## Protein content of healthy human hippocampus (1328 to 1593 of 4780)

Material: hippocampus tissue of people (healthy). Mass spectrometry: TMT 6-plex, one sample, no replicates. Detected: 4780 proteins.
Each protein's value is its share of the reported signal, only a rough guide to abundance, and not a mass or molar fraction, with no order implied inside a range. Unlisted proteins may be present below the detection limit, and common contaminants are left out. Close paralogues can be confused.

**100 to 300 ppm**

| gene | protein |
| --- | --- |
| ACAA1 | 3-ketoacyl-CoA thiolase, peroxisomal |
| ACAT2 | Acetyl-CoA acetyltransferase, cytosolic |
| ACOT1 | Acyl-coenzyme A thioesterase 1 |
| ACP1 | Low molecular weight phosphotyrosine protein phosphatase |
| ACSS1 | Acetyl-coenzyme A synthetase 2-like, mitochondrial |
| ADGRL1 | Adhesion G protein-coupled receptor L1 |
| ADGRL3 | Adhesion G protein-coupled receptor L3 |
| AGFG1 | Arf-GAP domain and FG repeat-containing protein 1 |
| AIMP1 | Aminoacyl tRNA synthase complex-interacting multifunctional protein 1 |
| AKR1C3 | Aldo-keto reductase family 1 member C3 |
| ALCAM | CD166 antigen |
| ANKFY1 | Rabankyrin-5 |
| ANXA1 | Annexin A1 |
| ANXA4 | Annexin A4 |
| APLP1 | Amyloid beta precursor like protein 1 |
| ARFGEF2 | Brefeldin A-inhibited guanine nucleotide-exchange protein 2 |
| ARL15 | ADP-ribosylation factor-like protein 15 |
| ARL3 | ADP-ribosylation factor-like protein 3 |
| ARPC3 | Actin-related protein 2/3 complex subunit 3 |
| ASAP1 | Arf-GAP with SH3 domain, ANK repeat and PH domain-containing protein 1 |
| ATP5F1D | ATP synthase F(1) complex subunit delta, mitochondrial |
| ATP5MF | ATP synthase F(0) complex subunit f, mitochondrial |
| ATP6V1G2 | V-type proton ATPase subunit G 2 |
| ATP9A | Probable phospholipid-transporting ATPase IIA |
| BAG3 | BAG family molecular chaperone regulator 3 |
| BAG6 | Large proline-rich protein BAG6 |
| BCR | Breakpoint cluster region protein |
| BGN | Biglycan |
| C11orf54 | Ester hydrolase C11orf54 |
| CACNB1 | Voltage-dependent L-type calcium channel subunit beta-1 |
| CADM1 | Cell adhesion molecule 1 |
| CAPG | Macrophage-capping protein |
| CAPNS1 | Calpain small subunit 1 |
| CAST | Calpastatin |
| CD99L2 | CD99 antigen-like protein 2 |
| CEND1 | Cell cycle exit and neuronal differentiation protein 1 |
| CEP170 | Centrosomal protein of 170 kDa |
| CMBL | Carboxymethylenebutenolidase homolog |
| CNTN2 | Contactin-2 |
| COL1A2 | Collagen alpha-2(I) chain |
| COPG1 | Coatomer subunit gamma-1 |
| CPNE1 | Copine-1 |
| CRACDL | CRACD-like protein |
| CRYZL1 | Quinone oxidoreductase-like protein 1 |
| CSNK2A1 | Casein kinase II subunit alpha |
| CSNK2B | Casein kinase II subunit beta |
| CTNND1 | Catenin delta-1 |
| CTPS1 | CTP synthase 1 |
| CXADR | Coxsackievirus and adenovirus receptor |
| CYB5R1 | NADH-cytochrome b5 reductase 1 |
| CYFIP1 | Cytoplasmic FMR1-interacting protein 1 |
| DDOST | Dolichyl-diphosphooligosaccharide--protein glycosyltransferase 48 kDa subunit |
| DDX17 | Probable ATP-dependent RNA helicase DDX17 |
| DDX19A | ATP-dependent RNA helicase DDX19A |
| DDX6 | Probable ATP-dependent RNA helicase DDX6 |
| DFFA | DNA fragmentation factor subunit alpha |
| DGKB | Diacylglycerol kinase beta |
| DIP2B | Disco-interacting protein 2 homolog B |
| DLG1 | Disks large homolog 1 |
| DNAJA1 | DnaJ homolog subfamily A member 1 |
| DNAJA3 | DnaJ homolog subfamily A member 3, mitochondrial |
| DPP10 | Inactive dipeptidyl peptidase 10 |
| DYNC1I2 | Cytoplasmic dynein 1 intermediate chain 2 |
| DYNLL1 | Dynein light chain 1, cytoplasmic |
| DYNLRB1 | Dynein light chain roadblock-type 1 |
| ECHDC1 | Ethylmalonyl-CoA decarboxylase |
| EIF1AX | Eukaryotic translation initiation factor 1A, X-chromosomal |
| EIF2S3 | Eukaryotic translation initiation factor 2 subunit 3 |
| EIF3B | Eukaryotic translation initiation factor 3 subunit B |
| EIF3J | Eukaryotic translation initiation factor 3 subunit J |
| EIF4B | Eukaryotic translation initiation factor 4B |
| EIF4G2 | Eukaryotic translation initiation factor 4 gamma 2 |
| ELAVL1 | ELAV-like protein 1 |
| ENAH | Protein enabled homolog |
| ENOPH1 | Enolase-phosphatase E1 |
| ERC1 | ELKS/Rab6-interacting/CAST family member 1 |
| ERI3 | ERI1 exoribonuclease 3 |
| ESYT1 | Extended synaptotagmin-1 |
| ETF1 | Eukaryotic peptide chain release factor subunit 1 |
| EXOC1 | Exocyst complex component 1 |
| EXOC3 | Exocyst complex component 3 |
| FAH | Fumarylacetoacetase |
| FAM120A | Constitutive coactivator of PPAR-gamma-like protein 1 |
| FDPS | Farnesyl pyrophosphate synthase |
| FDXR | NADPH:adrenodoxin oxidoreductase, mitochondrial |
| FGB | Fibrinogen beta chain |
| FGF1 | Fibroblast growth factor 1 |
| FUBP1 | Far upstream element-binding protein 1 |
| G3BP2 | Ras GTPase-activating protein-binding protein 2 |
| GABBR2 | Gamma-aminobutyric acid type B receptor subunit 2 |
| GABRA1 | Gamma-aminobutyric acid receptor subunit alpha-1 |
| GART | Trifunctional purine biosynthetic protein adenosine-3 |
| GLRX | Glutaredoxin-1 |
| GM2A | Ganglioside GM2 activator |
| GMPR2 | GMP reductase 2 |
| GNB4 | Guanine nucleotide-binding protein subunit beta-4 |
| GNG3 | Guanine nucleotide-binding protein G(I)/G(S)/G(O) subunit gamma-3 |
| GNG7 | Guanine nucleotide-binding protein G(I)/G(S)/G(O) subunit gamma-7 |
| GOLGA3 | Golgin subfamily A member 3 |
| GPS1 | COP9 signalosome complex subunit 1 |
| GRIA1 | Glutamate receptor 1 |
| GRM5 | Metabotropic glutamate receptor 5 |
| GRPEL1 | GrpE protein homolog 1, mitochondrial |
| GSK3B | Glycogen synthase kinase-3 beta |
| GSPT2 | Eukaryotic peptide chain release factor GTP-binding subunit ERF3B |
| GUCY1B1 | Guanylate cyclase soluble subunit beta-1 |
| H1-0 | Histone H1.0 |
| H2BC20P | Putative histone H2B type 2-C |
| HBG1 | Hemoglobin subunit gamma-1 |
| HIBADH | 3-hydroxyisobutyrate dehydrogenase, mitochondrial |
| HNRNPH3 | Heterogeneous nuclear ribonucleoprotein H3 |
| HPCAL1 | Hippocalcin-like protein 1 |
| HPX | Hemopexin |
| HSD17B12 | Very-long-chain 3-oxoacyl-CoA reductase |
| IGHG3 | Immunoglobulin heavy constant gamma 3 |
| IST1 | IST1 homolog |
| ITGAV | Integrin alpha-V |
| ITGB1 | Integrin beta-1 |
| KIT | Mast/stem cell growth factor receptor Kit |
| LCP1 | Plastin-2 |
| LGALS3BP | Galectin-3-binding protein |
| LRRC7 | Leucine-rich repeat-containing protein 7 |
| LZTFL1 | Leucine zipper transcription factor-like protein 1 |
| MAP6D1 | MAP6 domain-containing protein 1 |
| MAP7D1 | MAP7 domain-containing protein 1 |
| MARS1 | Methionine--tRNA ligase, cytoplasmic |
| MBLAC2 | Acyl-coenzyme A thioesterase MBLAC2 |
| MCCC1 | Methylcrotonoyl-CoA carboxylase subunit alpha, mitochondrial |
| MIF | Macrophage migration inhibitory factor |
| MMUT | Methylmalonyl-CoA mutase, mitochondrial |
| MOBP | Myelin-associated oligodendrocyte basic protein |
| MPC2 | Mitochondrial pyruvate carrier 2 |
| MRAS | Ras-related protein M-Ras |
| MTMR1 | Phosphatidylinositol-3-phosphate phosphatase MTMR1 |
| MVP | Major vault protein |
| MYDGF | Myeloid-derived growth factor |
| NAP1L1 | Nucleosome assembly protein 1-like 1 |
| NCALD | Neurocalcin-delta |
| NCEH1 | Neutral cholesterol ester hydrolase 1 |
| NCK2 | Cytoplasmic protein NCK2 |
| NDUFA13 | NADH dehydrogenase [ubiquinone] 1 alpha subcomplex subunit 13 |
| NDUFB11 | NADH dehydrogenase [ubiquinone] 1 beta subcomplex subunit 11, mitochondrial |
| NDUFB5 | NADH dehydrogenase [ubiquinone] 1 beta subcomplex subunit 5, mitochondrial |
| NDUFB6 | NADH dehydrogenase [ubiquinone] 1 beta subcomplex subunit 6 |
| NDUFB9 | NADH dehydrogenase [ubiquinone] 1 beta subcomplex subunit 9 |
| NDUFS5 | NADH dehydrogenase [ubiquinone] iron-sulfur protein 5 |
| NECAB2 | N-terminal EF-hand calcium-binding protein 2 |
| NEDD4L | E3 ubiquitin-protein ligase NEDD4-like |
| NEDD8 | Ubiquitin-like protein NEDD8 |
| NELL2 | Protein kinase C-binding protein NELL2 |
| NES | Nestin |
| NIPSNAP3A | Protein NipSnap homolog 3A |
| NIT1 | Deaminated glutathione amidase |
| NOVA2 | RNA-binding protein Nova-2 |
| NTRK2 | BDNF/NT-3 growth factors receptor |
| NUDCD3 | NudC domain-containing protein 3 |
| NUDT3 | Diphosphoinositol polyphosphate phosphohydrolase 1 |
| OSBP | Oxysterol-binding protein 1 |
| PAFAH1B3 | Platelet-activating factor acetylhydrolase IB subunit alpha1 |
| PDCD5 | Programmed cell death protein 5 |
| PEX5L | PEX5-related protein |
| PFAS | Phosphoribosylformylglycinamidine synthase |
| PFDN6 | Prefoldin subunit 6 |
| PGM3 | Phosphoacetylglucosamine mutase |
| PHACTR1 | Phosphatase and actin regulator 1 |
| PLIN3 | Perilipin-3 |
| PLPBP | Pyridoxal phosphate homeostasis protein |
| PLPP3 | Phospholipid phosphatase 3 |
| PMPCB | Mitochondrial-processing peptidase subunit beta |
| PPP1CA | Serine/threonine-protein phosphatase PP1-alpha catalytic subunit |
| PPP1R2 | Protein phosphatase inhibitor 2 |
| PPP1R9A | Neurabin-1 |
| PRKAR1B | cAMP-dependent protein kinase type I-beta regulatory subunit |
| PRKRA | Interferon-inducible double-stranded RNA-dependent protein kinase activator A |
| PRMT5 | Protein arginine N-methyltransferase 5 |
| PRPF19 | Pre-mRNA-processing factor 19 |
| PRPSAP2 | Phosphoribosyl pyrophosphate synthase-associated protein 2 |
| PSMA2 | Proteasome subunit alpha type-2 |
| PSMB1 | Proteasome subunit beta type-1 |
| PSMB2 | Proteasome subunit beta type-2 |
| PSMB5 | Proteasome subunit beta type-5 |
| PSMB6 | Proteasome subunit beta type-6 |
| PSMD12 | 26S proteasome non-ATPase regulatory subunit 12 |
| PSPC1 | Paraspeckle component 1 |
| PTGR1 | Prostaglandin reductase 1 |
| PTK2 | Focal adhesion kinase 1 |
| QKI | KH domain-containing RNA-binding protein QKI |
| RAB1B | Ras-related protein Rab-1B |
| RAB39B | Ras-related protein Rab-39B |
| RAB6B | Ras-related protein Rab-6B |
| RAP2A | Ras-related protein Rap-2a |
| RBBP4 | Histone-binding protein RBBP4 |
| REPS2 | RalBP1-associated Eps domain-containing protein 2 |
| RGN | Regucalcin |
| RHEB | GTP-binding protein Rheb |
| RIMBP2 | RIMS-binding protein 2 |
| RO60 | RNA-binding protein RO60 |
| ROGDI | Protein rogdi homolog |
| RPL11 | Large ribosomal subunit protein uL5 |
| RPL23 | Large ribosomal subunit protein uL14 |
| RPL5 | Large ribosomal subunit protein uL18 |
| RPL7A | Large ribosomal subunit protein eL8 |
| RPLP0 | Large ribosomal subunit protein uL10 |
| RPS11 | Small ribosomal subunit protein uS17 |
| RPS2 | Small ribosomal subunit protein uS5 |
| RPS3A | Small ribosomal subunit protein eS1 |
| RPS5 | Small ribosomal subunit protein uS7 |
| RPS8 | Small ribosomal subunit protein eS8 |
| SAMM50 | Sorting and assembly machinery component 50 homolog |
| SARS2 | Serine--tRNA ligase, mitochondrial |
| SCG3 | Secretogranin-3 |
| SCN2B | Sodium channel regulatory subunit beta-2 |
| SCP2 | Sterol carrier protein 2 |
| SEC22B | Vesicle-trafficking protein SEC22b |
| SEC23A | Protein transport protein Sec23A |
| SEC24C | Protein transport protein Sec24C |
| SERBP1 | SERPINE1 mRNA-binding protein 1 |
| SERPINA3 | Alpha-1-antichymotrypsin |
| SH3BGRL3 | SH3 domain-binding glutamic acid-rich-like protein 3 |
| SH3GLB1 | Endophilin-B1 |
| SHC3 | SHC-transforming protein 3 |
| SKIC3 | Superkiller complex protein 3 |
| SLC1A4 | Neutral amino acid transporter A |
| SLC7A14 | Solute carrier family 7 member 14 |
| SNX3 | Sorting nexin-3 |
| SPARCL1 | SPARC-like protein 1 |
| SPHKAP | A-kinase anchor protein SPHKAP |
| SRM | Spermidine synthase |
| STAM | Signal transducing adapter molecule 1 |
| STK39 | STE20/SPS1-related proline-alanine-rich protein kinase |
| STRN | Striatin |
| STX7 | Syntaxin-7 |
| STXBP5 | Syntaxin-binding protein 5 |
| STXBP6 | Syntaxin-binding protein 6 |
| SUGT1 | Protein SGT1 homolog |
| SYAP1 | Synapse-associated protein 1 |
| SYNCRIP | Heterogeneous nuclear ribonucleoprotein Q |
| TAOK1 | Serine/threonine-protein kinase TAO1 |
| TARS1 | Threonine--tRNA ligase 1, cytoplasmic |
| TBC1D9B | TBC1 domain family member 9B |
| TGM2 | Protein-glutamine gamma-glutamyltransferase 2 |
| TIMM44 | Mitochondrial import inner membrane translocase subunit TIM44 |
| TIPRL | TIP41-like protein |
| TMEM30A | Cell cycle control protein 50A |
| TNPO1 | Transportin-1 |
| TNS1 | Tensin-1 |
| TOMM34 | Mitochondrial import receptor subunit TOM34 |
| TRIM28 | Transcription intermediary factor 1-beta |
| TRIM36 | E3 ubiquitin-protein ligase TRIM36 |
| TRIO | Triple functional domain protein |
| TSN | Translin |
| TTYH1 | Protein tweety homolog 1 |
| TUBB2B | Tubulin beta-2B chain |
| UBE2K | Ubiquitin-conjugating enzyme E2 K |
| UBE2L3 | Ubiquitin-conjugating enzyme E2 L3 |
| UBXN6 | UBX domain-containing protein 6 |
| UFC1 | Ubiquitin-fold modifier-conjugating enzyme 1 |
| UNC13A | Protein unc-13 homolog A |
| VPS13C | Intermembrane lipid transfer protein VPS13C |
| VPS26A | Vacuolar protein sorting-associated protein 26A |
| VPS26B | Vacuolar protein sorting-associated protein 26B |
| VPS29 | Vacuolar protein sorting-associated protein 29 |
| VPS51 | Vacuolar protein sorting-associated protein 51 homolog |
| VPS52 | Vacuolar protein sorting-associated protein 52 homolog |
| WDR48 | WD repeat-containing protein 48 |
| ZC2HC1A | Zinc finger C2HC domain-containing protein 1A |